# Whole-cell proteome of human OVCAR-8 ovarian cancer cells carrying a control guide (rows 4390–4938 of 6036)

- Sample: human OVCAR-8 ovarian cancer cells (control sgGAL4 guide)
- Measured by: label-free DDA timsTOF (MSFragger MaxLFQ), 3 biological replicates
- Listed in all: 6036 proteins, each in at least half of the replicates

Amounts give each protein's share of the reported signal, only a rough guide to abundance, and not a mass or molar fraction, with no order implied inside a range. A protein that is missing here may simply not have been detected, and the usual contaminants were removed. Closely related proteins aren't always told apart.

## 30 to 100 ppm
- ABHD16A
- ABHD17B
- AMDHD2
- AMFR
- ANTXR1
- AP4E1
- ARHGAP10
- ARL2BP
- ARMCX2
- ATAD1
- ATG101
- BIN3
- BLTP2
- BNIP1
- CCDC59
- CDK6
- CEMIP2
- CENPC
- CGGBP1
- CLIC3
- CMSS1
- CNNM3
- CNOT4
- COMMD4
- CPD
- DAAM1
- DCTN5
- DHFR
- DHX57
- DNAJC1
- DYNC2H1
- EIPR1
- ELMOD2
- ERCC4
- ETFDH
- FAM107B
- FAM221A
- FAM76B
- FBXO22
- FZD2
- GGA3
- GOLGA5
- GOSR2
- HDAC7
- HDHD3
- HELZ2
- HINT3
- HSD17B8
- ID1
- INTS5
- IQGAP2
- IRAK1
- KDM2B
- KIAA1143
- KIF13B
- KIF23
- KNOP1
- LARP1B
- MAPKAP1
- MECP2
- MED10
- MED16
- MED27
- MICB
- MRPL32
- MRPL55
- NCAPG2
- NDUFS6
- NEDD9
- NFKBIA
- NMNAT1
- NSMCE2
- NT5DC2
- OXSM
- PARL
- PCNT
- PCYOX1
- PEX5
- PIK3C3
- PJA2
- POLR3E
- POU2F1
- PPP4R2
- PRR36
- PTP4A1
- RBMXL1
- RUNX1
- SAC3D1
- SLAIN2
- SLC37A4
- SLMAP
- SMYD5
- SNAP47
- SPAG1
- STAG1
- STAT5B
- SYPL1
- TOE1
- TRPC4
- UHRF2
- UQCC3
- USP13
- WDFY2
- XPC
- YPEL5
- ZMYND8
- ZNF346
- ZNF609

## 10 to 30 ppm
- ABCA3
- ABCB7
- ABT1
- ACOX3
- ACSS2
- ADGRL2
- AFAP1
- AFF1
- AGRN
- AJUBA
- AKAP13
- ALG9
- ALS2
- ANKRD54
- APBB1IP
- APTX
- ARHGAP35
- ARHGAP45
- ARHGEF12
- ARID1B
- ARMH3
- ARRB1
- ASDURF
- ASF1B
- ATF7
- ATF7IP
- ATG12
- ATG14
- ATRX
- ATXN7L3B
- AUH
- B4GALT1
- BCL10
- BECN1
- BLTP3B
- BPTF
- BRAT1
- BRMS1L
- BRSK1
- BUB1B
- BUD23
- C1orf122
- C2orf69
- C3
- C5orf22
- CACTIN
- CAMKK2
- CAMSAP1
- CAPN7
- CASC3
- CASP2
- CASP6
- CASP7
- CAVIN3
- CCDC102A
- CCDC22
- CCDC93
- CCDC9B
- CCNB1
- CCNY
- CDK16
- CDKN2AIPNL
- CENPB
- CEP131
- CEP43
- CES2
- CHEK1
- CHMP2A
- CHMP7
- CHTF8
- CHUK
- CIAO2A
- CINP
- CLP1
- CMAS
- CNOT8
- CNPY3
- COA4
- COL4A2
- COL6A2
- COMMD6
- COMMD7
- COX11
- CPVL
- CRABP2
- CRBN
- CSTF2T
- CTPS2
- CTU1
- CUSTOS
- CWF19L2
- CXADR
- CXXC1
- CYB5R4
- CYP20A1
- DAB2
- DAB2IP
- DCXR
- DDI2
- DDX31
- DDX56
- DEF6
- DENND10
- DENND1A
- DENND2A
- DESI2
- DFFB
- DGKE
- DHRS4
- DHX33
- DIAPH3
- DMAP1
- DNAAF10
- DNAJC19
- DNM3
- DOCK1
- DOCK6
- DOP1A
- DPCD
- DPH1
- DTNBP1
- DTX3L
- DYNC2I2
- ECD
- ELP4
- EMC3
- EML3
- EOGT
- EP400
- EPB41L1
- EPHB4
- ERAP1
- ERCC3
- ERGIC2
- ERGIC3
- ETNK1
- EXT2
- FADD
- FAM118B
- FAM98C
- FANCD2
- FASTKD2
- FBRSL1
- FDFT1
- FEZ2
- FILIP1L
- FMN2
- FNBP1
- FOXK2
- FUOM
- GABARAP
- GALK2
- GBP1
- GDAP1
- GDPD1
- GFER
- GLG1
- GMNN
- GOSR1
- GPATCH1
- GPATCH11
- GPD1L
- GPRIN1
- GRAMD2B
- GUF1
- H3C15
- HAUS8
- HAX1
- HEATR5A
- HTATIP2
- ICMT
- IFIT3
- IFIT5
- IFT81
- IGF1R
- IMP3
- INTS15
- INTS2
- IQSEC1
- ISCA2
- ITM2B
- KATNAL1
- KIF13A
- KIF22
- KLHDC4
- KMT2A
- KNSTRN
- L3HYPDH
- LACTB
- LAGE3
- LIG4
- LPCAT4
- LRIF1
- LRRC42
- LSR
- LYRM4
- MAGI1
- MALSU1
- MAN1B1
- MANEA
- MAP4K5
- MAPRE3
- ME3
- MED25
- MED28
- MED9
- MELTF
- MEN1
- MFSD10
- MGAT1
- MGAT4B
- MGME1
- MIF4GD
- MINDY3
- MMP14
- MORC3
- MPDZ
- MROH1
- MRPL17
- MRPL22
- MRPL30
- MRPS12
- MSRB3
- MT-ND5
- MTCL2
- MTF2
- MTHFS
- MTMR3
- MTRR
- MYD88
- N4BP1
- NAA20
- NAA40
- NAF1
- NAGLU
- NCAPH2
- NCK2
- NCOA3
- NDUFA7
- NEK1
- NFKBIB
- NHLRC3
- NKIRAS2
- NOL4L
- NOMO2
- NR2C2
- NSMCE4A
- NSUN4
- NT5C3A
- NUDT8
- OPLAH
- ORC2
- OSBPL2
- OTUD7B
- OTULINL
- PALM
- PARVB
- PAX8
- PBXIP1
- PCBP4
- PCIF1
- PCYT2
- PEX11B
- PEX3
- PHC2
- PHKB
- PHKG2
- PHLDB2
- PHYHIPL
- PIEZO1
- PIR
- PKMYT1
- PLEKHA5
- PLEKHO2
- POGLUT2
- POLA1
- POLE2
- POLG2
- POLR1D
- POMK
- PPP1R21
- PPP2R3A
- PRKAG1
- PRMT9
- PRNP
- PRPF18
- PTDSS1
- PTDSS2
- PTER
- PTPMT1
- PTPN9
- PTPRM
- PTRH1
- PUDP
- PUS7L
- PVR
- QRSL1
- RAB22A
- RAC3
- RAD54L2
- RANBP6
- RAP2A
- RAP2B
- RAVER2
- RBM4B
- RBPJ
- RC3H1
- RCC1L
- RDH13
- RHOF
- RIGI
- RMND1
- RMND5A
- RNF121
- ROBO1
- RPP25
- RPS19BP1
- RRAGA
- RRP36
- RSBN1
- S100A8
- SAMD4B
- SCAF11
- SCAPER
- SCML2
- SCRN2
- SEPHS2
- SFT2D3
- SGF29
- SH2D4A
- SHANK2
- SHARPIN
- SHCBP1
- SHKBP1
- SHOC2
- SLBP
- SLC12A9
- SLC25A12
- SLC35A4
- SLC35B2
- SLC38A5
- SLC39A10
- SLFN11
- SMAP2
- SMC6
- SMG5
- SMPDL3B
- SNX18
- SPAG5
- SPARC
- SPINDOC
- SPNS1
- SRBD1
- SRFBP1
- SRGAP2
- SRR
- SS18
- STAMBP
- STAT6
- STEAP3
- STK11IP
- STX6
- SUGP1
- SUOX
- SUPT4H1
- SYNGR2
- SYVN1
- SZRD1
- TADA3
- TAF10
- TAF4
- TAF6
- TAF7
- TAMM41
- TARBP1
- TBC1D10A
- TBC1D13
- TBC1D17
- TBC1D25
- TBK1
- TEFM
- TFB2M
- TFCP2
- TFIP11
- THAP12
- THNSL1
- TIMM29
- TIMP2
- TIPIN
- TM9SF1
- TMBIM6
- TMEM14C
- TNFRSF10A
- TNIP1
- TONSL
- TOR2A
- TRADD
- TRAPPC10
- TRAPPC11
- TRAPPC2
- TRAPPC8
- TRIM24
- TRIM27
- TRIOBP
- TRMT1L
- TSC22D4
- TSEN15
- TSEN34
- TUT4
- TUT7
- TXNL4A
- TYK2
- UBAC1
- UBAP1
- UBL7
- UBR2
- UNC93B1
- USP19
- UTP23
- VPS13C
- VPS26B
- VPS8
- VWA8
- WDR13
- WDTC1
- WIPI2
- YEATS4
- YTHDF1
- ZBTB21
- ZBTB7A
- ZC2HC1A
- ZC3H12C
- ZC3H7A
- ZCCHC3
- ZFAND6
- ZFTRAF1
- ZFYVE21
- ZMAT2
- ZMYM3
- ZMYM4
- ZNF280C